FAD6 (Omega-6 fatty acid desaturase, chloroplastic), Arabidopsis thaliana

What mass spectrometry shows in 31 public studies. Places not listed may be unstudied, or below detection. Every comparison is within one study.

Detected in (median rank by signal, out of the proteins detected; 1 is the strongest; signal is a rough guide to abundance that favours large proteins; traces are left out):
• rosette — no. 790 of 4600 (2 studies, 460 to 1100)
• shoot — no. 1000 of 4400 (5 studies, 520 to 1400)
• seedling — no. 1400 of 4500 (14 studies, middle half 1200 to 1700)
• leaf — no. 1400 of 3200 (4 studies, 1000 to 2600)
• whole plant — no. 2100 of 4600 (5 studies, 1400 to 4300)
• root — no. 3200 of 7300 (2 studies, 2300 to 4200)

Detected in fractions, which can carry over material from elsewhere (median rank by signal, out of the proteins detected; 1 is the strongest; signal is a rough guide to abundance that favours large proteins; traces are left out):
• chloroplasts — no. 730 of 3700 (1 study)

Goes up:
• seeds of Arabidopsis thaliana accession Col-0 | imbibed (48 h) vs after-ripened seeds, monosomal fraction | 12x (n=3)
• seeds of Arabidopsis thaliana accession Col-0 | imbibed (48 h) vs freshly harvested seeds, polysomal fraction | 7x (n=3)
• seeds of Arabidopsis thaliana accession Cvi-0 | imbibed (48 h) vs after-ripened seeds, monosomal fraction | 3.7x (n=3)
• whole seedlings of Arabidopsis thaliana Col-0 grown 3 days in the dark | 24 h white light vs 0 h (etiolated) | 1.9x (n=3)
• whole seedlings of Arabidopsis thaliana Col-0 grown 3 days in the dark | 48 h white light vs 0 h (etiolated) | 2.2x (n=3)
• whole seedlings of Arabidopsis thaliana Col-0 grown 3 days in the dark | 72 h white light vs 0 h (etiolated) | 2.4x (n=3)
• whole seedlings of Arabidopsis thaliana Col-0 grown 3 days in the dark | 96 h white light vs 0 h (etiolated) | 2.5x (n=3)

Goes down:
• leaves of 28-day-old Arabidopsis thaliana plants | pNHP2 line vs wild type | 1.6x (n=3)
• seeds of Arabidopsis thaliana accession Cvi-0 vs seeds of Arabidopsis thaliana accession Col-0 | Cvi-0 vs Col-0, imbibed seeds, monosomal fraction | 2.9x (n=3)
• seeds of Arabidopsis thaliana accession Cvi-0 vs seeds of Arabidopsis thaliana accession Col-0 | Cvi-0 vs Col-0, imbibed seeds, polysomal fraction | 3.4x (n=3)
• seedlings of Arabidopsis thaliana Col-0 | 150 mM NaCl for 2 days vs untreated, in Col-0 | 4.3x (n=3)
• rof1 rof2 double mutant Arabidopsis thaliana seedlings | heat acclimation (37 °C, 4.5 h) vs control 22 °C, rof1 rof2 double mutant | 4x (n=3)
• 15-day-old Arabidopsis thaliana Col-0 seedlings grown on MS agar with 1% sucrose | cycloheximide (24 h) vs no cycloheximide (24 h), wild type | 2.3x (n=5)
• 6-day-old Arabidopsis thaliana Col-0 seedlings | lincomycin vs untreated, in Col-0 | 2.7x (n=3)
• 6-day-old Arabidopsis thaliana gun1-102 mutant seedlings | lincomycin vs untreated, in gun1-102 mutant | 4.2x (n=3)
• whole Arabidopsis thaliana plants | var1-1 mutant vs wild type, under cold stress at 12 °C | 2.1x (n=3)
• Arabidopsis thaliana Col-0 plants | nitrogen starvation vs control with nitrogen | 6.6x (n=4)
• Arabidopsis thaliana plants | carbon starvation vs control with carbon, in atg8 nine-gene mutant | quantified only in atg8 control (n=4)